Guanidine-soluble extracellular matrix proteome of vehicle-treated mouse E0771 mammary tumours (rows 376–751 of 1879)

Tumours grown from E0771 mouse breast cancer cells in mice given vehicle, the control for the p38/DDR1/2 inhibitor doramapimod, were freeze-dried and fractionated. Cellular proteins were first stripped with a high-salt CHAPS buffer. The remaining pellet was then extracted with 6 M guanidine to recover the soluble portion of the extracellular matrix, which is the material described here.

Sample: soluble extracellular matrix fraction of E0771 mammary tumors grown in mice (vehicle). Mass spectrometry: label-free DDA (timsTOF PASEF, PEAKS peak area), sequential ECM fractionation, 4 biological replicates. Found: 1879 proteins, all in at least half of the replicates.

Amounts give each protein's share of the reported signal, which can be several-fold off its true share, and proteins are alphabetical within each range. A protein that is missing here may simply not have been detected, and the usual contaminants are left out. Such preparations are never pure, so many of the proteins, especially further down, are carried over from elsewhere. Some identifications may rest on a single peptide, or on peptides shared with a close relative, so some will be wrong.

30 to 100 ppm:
Abce1 ATP-binding cassette sub-family E member 1  annotated in: cytoplasm and mitochondrion
Acbd3 Golgi resident protein GCP60  annotated in: Golgi and mitochondrion
Acp1 Low molecular weight phosphotyrosine protein phosphatase  annotated in: cytoplasm
Actg1 Actin, cytoplasmic 2  annotated in: cytoplasm and cytoskeleton
Actn4 Alpha-actinin-4  annotated in: nucleus and cytoplasm
Adrm1 Proteasomal ubiquitin receptor ADRM1  annotated in: cytoplasm and nucleus
Afg3l2 Mitochondrial inner membrane m-AAA protease component AFG3L2  annotated in: mitochondrion
Ahsg Alpha-2-HS-glycoprotein  annotated in: secreted
Akap9 A-kinase anchor protein 9  annotated in: Golgi and cytoplasm
Aldh18a1 Delta-1-pyrroline-5-carboxylate synthase  annotated in: mitochondrion
Angptl2 Angiopoietin-related protein 2  annotated in: secreted
Anp32a Acidic leucine-rich nuclear phosphoprotein 32 family member A  annotated in: nucleus and cytoplasm
Anp32b Acidic leucine-rich nuclear phosphoprotein 32 family member B  annotated in: nucleus
Apobr Apolipoprotein B receptor  annotated in: cell membrane
Arfgap2 ADP-ribosylation factor GTPase-activating protein 2  annotated in: cytoplasm and Golgi
Arhgap30 Rho GTPase-activating protein 30  annotated in: cytoplasmic vesicle
Arhgdia Rho GDP-dissociation inhibitor 1  annotated in: cytoplasm
Atic Bifunctional purine biosynthesis protein ATIC  annotated in: cytoplasm and cytosol
Bag2 BAG family molecular chaperone regulator 2
Bag6 Large proline-rich protein BAG6  annotated in: cytoplasm and cytosol
Bop1 Ribosome biogenesis protein BOP1  annotated in: nucleus and nucleolus
Bub3 Mitotic checkpoint protein BUB3  annotated in: nucleus and chromosome
Cad Multifunctional protein CAD  annotated in: cytoplasm and nucleus
Calr Calreticulin  annotated in: endoplasmic reticulum and cytoplasm
Camk2d Calcium/calmodulin-dependent protein kinase type II subunit delta  annotated in: cell membrane and sarcolemma
Cap1 Adenylyl cyclase-associated protein 1  annotated in: cell membrane
Capg Macrophage-capping protein  annotated in: nucleus and cytoplasm
Cast Calpastatin
Cavin3 Caveolae-associated protein 3  annotated in: cytoplasm and cytosol
Cbx3 Chromobox protein homolog 3  annotated in: nucleus
Ccar1 Cell division cycle and apoptosis regulator protein 1  annotated in: cytoplasm and perinuclear region
Ccdc18 Coiled-coil domain-containing protein 18  annotated in: cytoplasm and cytoskeleton
Cct4 T-complex protein 1 subunit delta  annotated in: cytoplasm and melanosome
Cct7 T-complex protein 1 subunit eta  annotated in: cytoplasm
Cct8 T-complex protein 1 subunit theta  annotated in: cytoplasm and cytoskeleton
Cd44 CD44 antigen  annotated in: cell membrane and cell projection
Cep55 Centrosomal protein of 55 kDa  annotated in: cytoplasm and cytoskeleton
Cherp Calcium homeostasis endoplasmic reticulum protein  annotated in: cytoplasm and perinuclear region
Chmp1a Charged multivesicular body protein 1a  annotated in: cytoplasm and endosome membrane
Chmp2b Charged multivesicular body protein 2b  annotated in: cytoplasm and cytosol
Chtop Chromatin target of PRMT1 protein  annotated in: nucleus and nucleolus
Cisd1 CDGSH iron-sulfur domain-containing protein 1  annotated in: mitochondrion
Clic1 Chloride intracellular channel protein 1  annotated in: nucleus and cytoplasm
Clip2 CAP-Gly domain-containing linker protein 2  annotated in: cytoplasm and cytoskeleton
Clta Clathrin light chain A  annotated in: cytoplasmic vesicle membrane and membrane
Col15a1 Collagen alpha-1(XV) chain  annotated in: secreted and extracellular space
Col7a1 Collagen alpha-1(VII) chain  annotated in: secreted and extracellular space
Cpsf6 Cleavage and polyadenylation specificity factor subunit 6  annotated in: nucleus and nucleoplasm
Cpsf7 Cleavage and polyadenylation specificity factor subunit 7  annotated in: nucleus and cytoplasm
Crabp1 Cellular retinoic acid-binding protein 1  annotated in: cytoplasm
Csde1 Cold shock domain-containing protein E1  annotated in: cytoplasm and stress granule
Ctsz Cathepsin Z  annotated in: lysosome
Cyb5a Cytochrome b5  annotated in: endoplasmic reticulum and microsome membrane
Cyb5b Cytochrome b5 type B  annotated in: mitochondrion
Cyb5r3 NADH-cytochrome b5 reductase 3  annotated in: endoplasmic reticulum and mitochondrion
Dars1 Aspartate--tRNA ligase, cytoplasmic  annotated in: cytoplasm
Dazap1 DAZ-associated protein 1  annotated in: cytoplasm and nucleus
Dbnl Drebrin-like protein  annotated in: cytoplasm and cytoskeleton
Dcaf8 DDB1- and CUL4-associated factor 8  annotated in: nucleus and cytoplasm
Dctn2 Dynactin subunit 2  annotated in: cytoplasm and cytoskeleton
Ddx1 ATP-dependent RNA helicase DDX1  annotated in: nucleus and cytoplasm
Des Desmin  annotated in: cytoplasm and myofibril
Dkc1 H/ACA ribonucleoprotein complex subunit DKC1  annotated in: nucleus and nucleolus
Dlat Dihydrolipoyllysine-residue acetyltransferase component of pyruvate dehydrogenase complex, mitochondrial  annotated in: mitochondrion
Dnaja1 DnaJ homolog subfamily A member 1  annotated in: membrane and cytoplasm
Dnaja3 DnaJ homolog subfamily A member 3, mitochondrial  annotated in: mitochondrion and cytoplasm
Dnajb6 DnaJ homolog subfamily B member 6  annotated in: cytoplasm and perinuclear region
Dnajc10 DnaJ homolog subfamily C member 10  annotated in: endoplasmic reticulum
Dnm1 Dynamin-1  annotated in: cell membrane and membrane
Dnm2 Dynamin-2  annotated in: cytoplasm and cytoskeleton
Dnttip2 Deoxynucleotidyltransferase terminal-interacting protein 2  annotated in: nucleus and nucleolus
Dock7 Dedicator of cytokinesis protein 7  annotated in: cell projection and axon
Dpt Dermatopontin  annotated in: secreted and extracellular space
Dsp Desmoplakin  annotated in: cell junction and desmosome
Dstn Destrin
Dync1h1 Cytoplasmic dynein 1 heavy chain 1  annotated in: cytoplasm and cytoskeleton
Eef1b Elongation factor 1-beta
Efemp2 EGF-containing fibulin-like extracellular matrix protein 2  annotated in: secreted and extracellular space
Eif2s1 Eukaryotic translation initiation factor 2 subunit 1  annotated in: cytoplasm and stress granule
Eif3b Eukaryotic translation initiation factor 3 subunit B  annotated in: cytoplasm and stress granule
Eif3f Eukaryotic translation initiation factor 3 subunit F  annotated in: cytoplasm
Eif3h Eukaryotic translation initiation factor 3 subunit H  annotated in: cytoplasm
Eif4a3 Eukaryotic initiation factor 4A-III  annotated in: nucleus and cytoplasm
Eif4g1 Eukaryotic translation initiation factor 4 gamma 1  annotated in: cytoplasm and nucleus
Eif6 Eukaryotic translation initiation factor 6  annotated in: cytoplasm and nucleus
Eloc Elongin-C  annotated in: nucleus
Emc2 ER membrane protein complex subunit 2  annotated in: endoplasmic reticulum
Eprs1 Bifunctional glutamate/proline--tRNA ligase  annotated in: cytoplasm and cytosol
Eps15 Epidermal growth factor receptor substrate 15  annotated in: cytoplasm and cell membrane
Eps15l1 Epidermal growth factor receptor substrate 15-like 1  annotated in: cell membrane and nucleus
Eps8 Epidermal growth factor receptor kinase substrate 8  annotated in: cytoplasm and cell cortex
Erc1 ELKS/Rab6-interacting/CAST family member 1  annotated in: cytoplasm and cytoskeleton
Erlec1 Endoplasmic reticulum lectin 1  annotated in: endoplasmic reticulum
Erp44 Endoplasmic reticulum resident protein 44  annotated in: endoplasmic reticulum
Etfa Electron transfer flavoprotein subunit alpha, mitochondrial  annotated in: mitochondrion
Ezr Ezrin  annotated in: apical cell membrane and cell projection
Fbln2 Fibulin-2  annotated in: secreted and extracellular space
Fhl3 Four and a half LIM domains protein 3  annotated in: nucleus and cytoplasm
Fkbp10 Peptidyl-prolyl cis-trans isomerase FKBP10  annotated in: endoplasmic reticulum
Fosl1 Fos-related antigen 1  annotated in: nucleus
Fscn1 Fascin  annotated in: cytoplasm and cytosol
Ftsj3 pre-rRNA 2'-O-ribose RNA methyltransferase FTSJ3  annotated in: nucleus and nucleolus
Fxr1 RNA-binding protein FXR1  annotated in: cytoplasm and cytoplasmic ribonucleoprotein granule
G3bp1 Ras GTPase-activating protein-binding protein 1  annotated in: cytoplasm and cytosol
Galk1 Galactokinase
Gar1 H/ACA ribonucleoprotein complex subunit 1  annotated in: nucleus and nucleolus
Gc Vitamin D-binding protein  annotated in: secreted
Glrx5 Glutaredoxin-related protein 5, mitochondrial  annotated in: mitochondrion
Glud1 Glutamate dehydrogenase 1, mitochondrial  annotated in: mitochondrion and endoplasmic reticulum
Gnl3 Guanine nucleotide-binding protein-like 3  annotated in: nucleus and nucleolus
Golim4 Golgi integral membrane protein 4  annotated in: Golgi and endosome membrane
Gorasp2 Golgi reassembly-stacking protein 2  annotated in: Golgi and endoplasmic reticulum
Gsn Gelsolin  annotated in: cytoplasm and cytoskeleton
Gstp1 Glutathione S-transferase P 1  annotated in: cytoplasm and mitochondrion
Gvin1 Interferon-induced very large GTPase 1  annotated in: cytoplasm and cytosol
H1-4 Histone H1.4  annotated in: nucleus and chromosome
Hcfc1 Host cell factor 1  annotated in: nucleus and cytoplasm
Hdlbp Vigilin  annotated in: cytoplasm and nucleus
Hgs Hepatocyte growth factor-regulated tyrosine kinase substrate  annotated in: cytoplasm and early endosome membrane
Hk1 Hexokinase-1  annotated in: mitochondrion and cytoplasm
Hk2 Hexokinase-2  annotated in: mitochondrion and cytoplasm
Hmga2 High mobility group protein HMGI-C  annotated in: nucleus
Hmgb1 High mobility group protein B1  annotated in: nucleus and cytoplasm
Hnrnpdl Heterogeneous nuclear ribonucleoprotein D-like  annotated in: nucleus and cytoplasm
Hrg Histidine-rich glycoprotein  annotated in: secreted
Hs1bp3 HCLS1-binding protein 3
Hyou1 Hypoxia up-regulated protein 1  annotated in: endoplasmic reticulum
Iap IgE-binding protein
Ifit1 Antiviral innate immune response effector IFIT1  annotated in: cytoplasm
Igf2bp2 Insulin-like growth factor 2 mRNA-binding protein 2  annotated in: nucleus and cytoplasm
Ik Protein Red  annotated in: nucleus and nucleoplasm
Ikbkg NF-kappa-B essential modulator  annotated in: cytoplasm and nucleus
Ilk Scaffold protein ILK  annotated in: cell junction and focal adhesion
Impdh2 Inosine-5'-monophosphate dehydrogenase 2  annotated in: cytoplasm and nucleus
Itih1 Inter-alpha-trypsin inhibitor heavy chain H1  annotated in: secreted
Itih2 Inter-alpha-trypsin inhibitor heavy chain H2  annotated in: secreted
Itih4 Inter alpha-trypsin inhibitor, heavy chain 4  annotated in: secreted
Itsn2 Intersectin-2  annotated in: cytoplasm
Kng1 Kininogen-1  annotated in: secreted and extracellular space
Lasp1 LIM and SH3 domain protein 1  annotated in: cytoplasm and cell cortex
Lgmn Legumain  annotated in: lysosome
Lonp1 Lon protease homolog, mitochondrial  annotated in: mitochondrion
Luc7l Putative RNA-binding protein Luc7-like 1
Luc7l3 Luc7-like protein 3  annotated in: nucleus
Lum Lumican  annotated in: secreted and extracellular space
Macroh2a1 Core histone macro-H2A.1  annotated in: nucleus and chromosome
Man2a1 Alpha-mannosidase 2  annotated in: Golgi
Map4k4 Mitogen-activated protein kinase kinase kinase kinase 4  annotated in: cytoplasm
Map7d1 MAP7 domain-containing protein 1  annotated in: cytoplasm and cytoskeleton
Mapre1 Microtubule-associated protein RP/EB family member 1  annotated in: cytoplasm and cytoskeleton
Mcm5 DNA replication licensing factor MCM5  annotated in: nucleus and chromosome
Mcm6 DNA replication licensing factor MCM6  annotated in: nucleus and chromosome
Mcm7 DNA replication licensing factor MCM7  annotated in: nucleus and chromosome
Mia2 Melanoma inhibitory activity protein 2  annotated in: endoplasmic reticulum
Mlf2 Myeloid leukemia factor 2  annotated in: cytoplasm and nucleus
Mocs3 Adenylyltransferase and sulfurtransferase MOCS3  annotated in: cytoplasm and cytosol
Mrps22 Small ribosomal subunit protein mS22  annotated in: mitochondrion
Msn Moesin  annotated in: cell membrane and cytoplasm
Mta2 Metastasis-associated protein MTA2  annotated in: nucleus
Mtco2 Cytochrome c oxidase subunit 2  annotated in: mitochondrion
Mthfd1 C-1-tetrahydrofolate synthase, cytoplasmic  annotated in: cytoplasm
Mthfd1l Monofunctional C1-tetrahydrofolate synthase, mitochondrial  annotated in: mitochondrion
Mvp Major vault protein  annotated in: cytoplasm and nucleus
Mybbp1a Myb-binding protein 1A  annotated in: nucleus and nucleolus
Myef2 Myelin expression factor 2  annotated in: nucleus
Myl12b Myosin regulatory light chain 12B
Myo1c Unconventional myosin-Ic  annotated in: cytoplasm and nucleus
Myof Myoferlin  annotated in: cell membrane and nucleus
Naca Nascent polypeptide-associated complex subunit alpha, muscle-specific form  annotated in: cytoplasm and nucleus
Nap1l1 Nucleosome assembly protein 1-like 1  annotated in: nucleus and cytoplasm
Ncoa5 Nuclear receptor coactivator 5  annotated in: nucleus
Ndufs1 NADH-ubiquinone oxidoreductase 75 kDa subunit, mitochondrial  annotated in: mitochondrion
Nid2 Nidogen-2  annotated in: secreted and extracellular space
Nifk MKI67 FHA domain-interacting nucleolar phosphoprotein  annotated in: nucleus and nucleolus
Nol10 Nucleolar protein 10  annotated in: nucleus and nucleolus
Nop53 Ribosome biogenesis protein NOP53  annotated in: nucleus and nucleolus
Npm3 Nucleoplasmin-3  annotated in: nucleus and nucleolus
Nsa2 Ribosome biogenesis protein NSA2 homolog  annotated in: nucleus and nucleolus
Nsfl1c NSFL1 cofactor p47  annotated in: nucleus and Golgi
Nsun2 RNA cytosine C(5)-methyltransferase NSUN2  annotated in: nucleus and nucleolus
Nub1 NEDD8 ultimate buster 1  annotated in: nucleus
Nup133 Nuclear pore complex protein Nup133  annotated in: nucleus and nuclear pore complex
Nup155 Nuclear pore complex protein Nup155  annotated in: nucleus and nuclear pore complex
Nup37 Nucleoporin Nup37  annotated in: chromosome and centromere
Nup58 Nucleoporin p58/p45  annotated in: nucleus and nuclear pore complex
Nup93 Nuclear pore complex protein Nup93  annotated in: nucleus and nuclear pore complex
Ociad1 OCIA domain-containing protein 1  annotated in: endosome
Pa2g4 Proliferation-associated protein 2G4  annotated in: cytoplasm and nucleus
Pabpn1 Polyadenylate-binding protein 2  annotated in: cytoplasm and nucleus
Pcm1 Pericentriolar material 1 protein  annotated in: cytoplasm and cytoskeleton
Pcnt Pericentrin  annotated in: cytoplasm and cytoskeleton
Pdcd6ip Programmed cell death 6-interacting protein  annotated in: cytoplasm and cytosol
Pdha1 Pyruvate dehydrogenase E1 component subunit alpha, somatic form, mitochondrial  annotated in: mitochondrion
Pdhb Pyruvate dehydrogenase E1 component subunit beta, mitochondrial  annotated in: mitochondrion
Pdlim5 PDZ and LIM domain protein 5  annotated in: postsynaptic density and presynapse
Pebp1 Phosphatidylethanolamine-binding protein 1  annotated in: cytoplasm
Pgk1 Phosphoglycerate kinase 1  annotated in: cytoplasm and cytosol
Phrf1 PHD and RING finger domain-containing protein 1
Pnn Pinin  annotated in: nucleus and cell junction
Polr2a DNA-directed RNA polymerase II subunit RPB1  annotated in: nucleus and cytoplasm
Pom121 Nuclear envelope pore membrane protein POM 121  annotated in: nucleus and nuclear pore complex
Por NADPH--cytochrome P450 reductase  annotated in: endoplasmic reticulum
Ppm1g Protein phosphatase 1G  annotated in: nucleus and membrane
Ppp1r18 Phostensin  annotated in: cytoplasm and cytoskeleton
Ppp2r2a Serine/threonine-protein phosphatase 2A 55 kDa regulatory subunit B alpha isoform
Prdx1 Peroxiredoxin-1  annotated in: cytoplasm
Prkar1a cAMP-dependent protein kinase type I-alpha regulatory subunit  annotated in: cell membrane
Prkcsh Glucosidase 2 subunit beta  annotated in: endoplasmic reticulum
Prpf19 Pre-mRNA-processing factor 19  annotated in: nucleus and nucleoplasm
Prpf38a Pre-mRNA-splicing factor 38A  annotated in: nucleus
Psmc1 26S proteasome regulatory subunit 4  annotated in: cytoplasm and nucleus
Psmd2 26S proteasome non-ATPase regulatory subunit 2
Psmd9 26S proteasome non-ATPase regulatory subunit 9
Pspc1 Paraspeckle component 1  annotated in: nucleus and nucleolus
Ptbp1 Polypyrimidine tract-binding protein 1  annotated in: nucleus
Ptma Prothymosin alpha  annotated in: nucleus
Pus7 Pseudouridylate synthase 7 homolog  annotated in: nucleus
Rabep2 Rab GTPase-binding effector protein 2  annotated in: cytoplasm and early endosome
Rad23b UV excision repair protein RAD23 homolog B  annotated in: nucleus and cytoplasm
Rad50 DNA repair protein RAD50  annotated in: nucleus and chromosome
Rai14 Ankycorbin  annotated in: cytoplasm and cytoskeleton
Ranbp1 Ran-specific GTPase-activating protein
Ranbp2 E3 SUMO-protein ligase RanBP2  annotated in: nucleus and nuclear pore complex
Rbfox2 RNA binding protein fox-1 homolog 2  annotated in: nucleus and cytoplasm
Rbm10 RNA-binding protein 10  annotated in: nucleus
Rbm12 RNA-binding protein 12  annotated in: nucleus
Rbm22 Pre-mRNA-splicing factor RBM22  annotated in: nucleus and cytoplasm
Rbm3 RNA-binding protein 3  annotated in: nucleus and cytoplasm
Rbm8a RNA-binding protein 8A  annotated in: nucleus and cytoplasm
Rela Transcription factor p65  annotated in: nucleus and cytoplasm
Rhox5 Homeobox protein Rhox5  annotated in: nucleus
Rnf213 E3 ubiquitin-protein ligase RNF213  annotated in: cytoplasm and cytosol
Rpl12 Large ribosomal subunit protein uL11  annotated in: cytoplasm
Rpl22 Large ribosomal subunit protein eL22  annotated in: cytoplasm
Rpl26 Large ribosomal subunit protein uL24  annotated in: cytoplasm
Rpl27 Large ribosomal subunit protein eL27  annotated in: cytoplasm and cytosol
Rpl29 Large ribosomal subunit protein eL29  annotated in: cytoplasm
Rpl36a Large ribosomal subunit protein eL42  annotated in: cytoplasm
Rpl37a Large ribosomal subunit protein eL43  annotated in: cytoplasm
Rpl38 Large ribosomal subunit protein eL38  annotated in: cytoplasm
Rplp1 Large ribosomal subunit protein P1
Rpn1 Dolichyl-diphosphooligosaccharide--protein glycosyltransferase subunit 1  annotated in: endoplasmic reticulum
Rps13 Small ribosomal subunit protein uS15  annotated in: cytoplasm and nucleus
Rps23 Small ribosomal subunit protein uS12  annotated in: cytoplasm and cytosol
Rps24 Small ribosomal subunit protein eS24  annotated in: cytoplasm and nucleus
Rps27 Small ribosomal subunit protein eS27  annotated in: cytoplasm and nucleus
Rps28 Small ribosomal subunit protein eS28  annotated in: cytoplasm and cytosol
Rps5 Small ribosomal subunit protein uS7  annotated in: cytoplasm and nucleus
Rsl24d1 Probable ribosome biogenesis protein RLP24  annotated in: nucleus and nucleolus
Rtcb RNA-splicing ligase RtcB homolog  annotated in: nucleus and cytoplasm
S100a10 Protein S100-A10
Safb2 Scaffold attachment factor B2  annotated in: cytoplasm and nucleus
Samhd1 Deoxynucleoside triphosphate triphosphohydrolase SAMHD1  annotated in: nucleus and chromosome
Samm50 Sorting and assembly machinery component 50 homolog  annotated in: mitochondrion and cytoplasm
Selenof Selenoprotein F  annotated in: endoplasmic reticulum
Septin11 Septin-11  annotated in: cytoplasm and cytoskeleton
Septin2 Septin-2  annotated in: cytoplasm and cytoskeleton
Septin7 Septin-7  annotated in: cytoplasm and chromosome
Septin9 Septin-9  annotated in: cytoplasm and cytoskeleton
Serpinb6 Serpin B6  annotated in: cytoplasm
Set Protein SET  annotated in: cytoplasm and cytosol
Sf3a2 Splicing factor 3A subunit 2  annotated in: nucleus
Sf3b1 Splicing factor 3B subunit 1  annotated in: nucleus
Sf3b3 Splicing factor 3B subunit 3  annotated in: nucleus
Sf3b4 Splicing factor 3B subunit 4  annotated in: nucleus
Shmt2 Serine hydroxymethyltransferase, mitochondrial  annotated in: mitochondrion and cytoplasm
Slc25a13 Electrogenic aspartate/glutamate antiporter SLC25A13, mitochondrial  annotated in: mitochondrion
Slc25a3 Solute carrier family 25 member 3  annotated in: mitochondrion
Smc1a Structural maintenance of chromosomes protein 1A  annotated in: nucleus and chromosome
Smc3 Structural maintenance of chromosomes protein 3  annotated in: nucleus and chromosome
Snrpc U1 small nuclear ribonucleoprotein C  annotated in: nucleus
Snrpg Small nuclear ribonucleoprotein G  annotated in: cytoplasm and cytosol
Snx2 Sorting nexin-2  annotated in: early endosome membrane and cell projection
Snx6 Sorting nexin-6  annotated in: early endosome membrane and cytoplasmic vesicle
Snx9 Sorting nexin-9  annotated in: cytoplasmic vesicle membrane and cell membrane
Sptan1 Spectrin alpha chain, non-erythrocytic 1  annotated in: cytoplasm and cytoskeleton
Sptbn1 Spectrin beta chain, non-erythrocytic 1  annotated in: cytoplasm and cytoskeleton
Sqstm1 Sequestosome-1  annotated in: cytoplasmic vesicle and autophagosome
Sri Sorcin  annotated in: cytoplasm and sarcoplasmic reticulum membrane
Srsf4 Serine/arginine-rich splicing factor 4  annotated in: nucleus
Ssb Lupus La protein homolog  annotated in: nucleus
Ssrp1 FACT complex subunit SSRP1  annotated in: nucleus and chromosome
St13 Hsc70-interacting protein  annotated in: cytoplasm
Stam Signal transducing adapter molecule 1  annotated in: cytoplasm and early endosome membrane
Stip1 Stress-induced-phosphoprotein 1  annotated in: cytoplasm and nucleus
Stk3 Serine/threonine-protein kinase 3  annotated in: cytoplasm and nucleus
Strn Striatin  annotated in: cytoplasm and membrane
Suclg2 Succinate--CoA ligase [GDP-forming] subunit beta, mitochondrial  annotated in: mitochondrion
Sun1 SUN domain-containing protein 1  annotated in: nucleus and cytoplasmic vesicle
Svil Supervillin  annotated in: cell membrane and cytoplasm
Tagln2 Transgelin-2
Tapbp Tapasin  annotated in: endoplasmic reticulum
Tardbp TAR DNA-binding protein 43  annotated in: nucleus and cytoplasm
Tax1bp1 Tax1-binding protein 1 homolog  annotated in: cytoplasm and mitochondrion
Tes Testin  annotated in: cytoplasm and cell junction
Tinagl1 Tubulointerstitial nephritis antigen-like  annotated in: secreted
Tmed9 Transmembrane emp24 domain-containing protein 9  annotated in: endoplasmic reticulum and Golgi
Tor1aip1 Torsin-1A-interacting protein 1  annotated in: nucleus
Tp53bp1 TP53-binding protein 1  annotated in: nucleus and chromosome
Tpm3 Tropomyosin alpha-3 chain  annotated in: cytoplasm and cytoskeleton
Tpm4 Tropomyosin alpha-4 chain  annotated in: cytoplasm and cytoskeleton
Tuba4a Tubulin alpha-4A chain  annotated in: cytoplasm and cytoskeleton
Txnl1 Thioredoxin-like protein 1  annotated in: cytoplasm and nucleus
U2surp U2 snRNP-associated SURP motif-containing protein  annotated in: nucleus
Uaca Uveal autoantigen with coiled-coil domains and ankyrin repeats  annotated in: nucleus and cytoplasm
Ubap2 Ubiquitin-associated protein 2  annotated in: nucleus and chromosome
Ubap2l Ubiquitin-associated protein 2-like  annotated in: nucleus and chromosome
Uqcrc1 Cytochrome b-c1 complex subunit 1, mitochondrial  annotated in: mitochondrion
Uqcrc2 Cytochrome b-c1 complex subunit 2, mitochondrial  annotated in: mitochondrion
Uqcrfs1 Cytochrome b-c1 complex subunit Rieske, mitochondrial  annotated in: mitochondrion
Uso1 General vesicular transport factor p115  annotated in: cytoplasm and cytosol
Usp5 Ubiquitin carboxyl-terminal hydrolase 5  annotated in: cytoplasm and stress granule
Utp11 Probable U3 small nucleolar RNA-associated protein 11  annotated in: nucleus and nucleolus
Utp14a U3 small nucleolar RNA-associated protein 14 homolog A  annotated in: nucleus and nucleolus
Vapa Vesicle-associated membrane protein-associated protein A  annotated in: endoplasmic reticulum and cell membrane
Vcl Vinculin  annotated in: cell membrane and cell junction
Wdr46 WD repeat-containing protein 46  annotated in: nucleus and nucleolus
Ybx1 Y-box-binding protein 1  annotated in: cytoplasm and nucleus
Ywhab 14-3-3 protein beta/alpha  annotated in: cytoplasm and melanosome
Ywhae 14-3-3 protein epsilon  annotated in: nucleus and cytoplasm
Ywhag 14-3-3 protein gamma  annotated in: cytoplasm and cytosol
Zc3h18 Zinc finger CCCH domain-containing protein 18  annotated in: nucleus
Znf207 BUB3-interacting and GLEBS motif-containing protein ZNF207  annotated in: nucleus and chromosome
Znrd2 Protein ZNRD2  annotated in: cytoplasm

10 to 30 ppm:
Abcf2 ATP-binding cassette sub-family F member 2
Ahctf1 Protein ELYS  annotated in: chromosome and centromere
Aimp1 Aminoacyl tRNA synthase complex-interacting multifunctional protein 1  annotated in: nucleus and cytoplasm
Arfgap3 ADP-ribosylation factor GTPase-activating protein 3  annotated in: cytoplasm and Golgi
Atxn2l Ataxin-2-like protein  annotated in: membrane and cytoplasm
Cbfb Core-binding factor subunit beta  annotated in: nucleus
Ccdc61 Centrosomal protein CCDC61  annotated in: cytoplasm and cytoskeleton
Cep250 Centrosome-associated protein CEP250  annotated in: cytoplasm and perinuclear region
Cox6b1 Cytochrome c oxidase subunit 6B1  annotated in: mitochondrion
Cox7a2 Cytochrome c oxidase subunit 7A2, mitochondrial  annotated in: mitochondrion
Dld Dihydrolipoyl dehydrogenase, mitochondrial  annotated in: mitochondrion and nucleus
Dnajb11 DnaJ homolog subfamily B member 11  annotated in: endoplasmic reticulum
Dtx3l E3 ubiquitin-protein ligase DTX3L  annotated in: cytoplasm and nucleus
Eftud2 116 kDa U5 small nuclear ribonucleoprotein component  annotated in: nucleus
Elob Elongin-B  annotated in: nucleus
Epb41 Protein 4.1  annotated in: nucleus and cytoplasm
Epb41l1 Band 4.1-like protein 1  annotated in: cytoplasm and cytoskeleton
Flii Protein flightless-1 homolog  annotated in: nucleus and cytoplasm
H1-5 Histone H1.5  annotated in: nucleus and chromosome
Hint1 Adenosine 5'-monophosphoramidase HINT1  annotated in: cytoplasm and nucleus
Hspb8 Heat shock protein beta-8  annotated in: cytoplasm and nucleus
Ighm Immunoglobulin heavy constant mu  annotated in: secreted and cell membrane
Ltv1 Protein LTV1 homolog
Mtpn Myotrophin  annotated in: cytoplasm and nucleus
Nhp2 H/ACA ribonucleoprotein complex subunit 2  annotated in: nucleus and nucleolus
Nop10 H/ACA ribonucleoprotein complex subunit 3  annotated in: nucleus and nucleolus
Nop2 28S rRNA (cytosine-C(5))-methyltransferase  annotated in: nucleus and nucleolus
Nudt21 Cleavage and polyadenylation specificity factor subunit 5  annotated in: nucleus and cytoplasm
Pcolce Procollagen C-endopeptidase enhancer 1  annotated in: secreted
Pfdn2 Prefoldin subunit 2  annotated in: nucleus and cytoplasm
Rab7a Ras-related protein Rab-7a  annotated in: cytoplasmic vesicle and phagosome membrane
Rbm28 RNA-binding protein 28  annotated in: nucleus and nucleolus
Rbms2 RNA-binding motif, single-stranded-interacting protein 2  annotated in: nucleus
Rcc2 Protein RCC2  annotated in: nucleus and nucleolus
Rock2 Rho-associated protein kinase 2  annotated in: cytoplasm and cell membrane
Rpl23a Large ribosomal subunit protein uL23  annotated in: cytoplasm and nucleus
Rpl31 Large ribosomal subunit protein eL31  annotated in: cytoplasm
Rps29 Small ribosomal subunit protein uS14  annotated in: cytoplasm and cytosol
Rrs1 Ribosome biogenesis regulatory protein homolog  annotated in: nucleus and nucleolus
Slc25a4 ADP/ATP translocase 1  annotated in: mitochondrion and membrane
Specc1 Cytospin-B  annotated in: nucleus and membrane
Srrm1 Serine/arginine repetitive matrix protein 1  annotated in: nucleus
Stam2 Signal transducing adapter molecule 2  annotated in: cytoplasm and early endosome membrane
Strap Serine-threonine kinase receptor-associated protein  annotated in: cytoplasm and nucleus
Tap2 Antigen peptide transporter 2  annotated in: endoplasmic reticulum
Tpd52l2 Tumor protein D54
Triobp TRIO and F-actin-binding protein  annotated in: nucleus and cytoplasm
Ubxn1 UBX domain-containing protein 1  annotated in: cytoplasm
Utp18 U3 small nucleolar RNA-associated protein 18 homolog  annotated in: nucleus and nucleolus
Vasp Vasodilator-stimulated phosphoprotein  annotated in: cytoplasm and cytoskeleton
Zc3h11a Zinc finger CCCH domain-containing protein 11A  annotated in: nucleus
Znf512 Zinc finger protein 512  annotated in: nucleus